# Rattus norvegicus Chka (Choline kinase alpha)

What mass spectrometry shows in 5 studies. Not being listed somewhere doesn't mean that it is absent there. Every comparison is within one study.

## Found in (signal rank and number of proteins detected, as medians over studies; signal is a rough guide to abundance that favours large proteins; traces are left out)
- INS-1 832/13 cells	no. 2000 of 3200 (1 study)
- INS-1E cells	no. 3900 of 10000 (1 study)
- heart primordium	no. 3400 of 7200 (1 study)
- primitive heart tube	no. 3600 of 7100 (1 study)
- cultured neuronal cells	no. 4300 of 6300 (1 study)

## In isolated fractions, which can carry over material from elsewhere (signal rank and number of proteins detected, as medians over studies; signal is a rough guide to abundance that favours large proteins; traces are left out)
- INS-1E cells, cytoplasm	no. 2000 of 6800 (1 study)

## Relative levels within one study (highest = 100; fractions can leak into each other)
- fractions of INS-1E cells: cytoplasm 100, whole 35

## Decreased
- rat INS-1E insulinoma cells; thapsigargin 200 nM (16 h) vs untreated: 1.7-fold (n=2)
- rat INS-1E insulinoma cells; thapsigargin 200 nM (24 h) vs untreated: 1.7-fold (n=2)

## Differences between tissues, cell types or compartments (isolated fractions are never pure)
- Rattus norvegicus INS-1E cells; cytoplasm vs total lysate: 2-fold higher (n=3)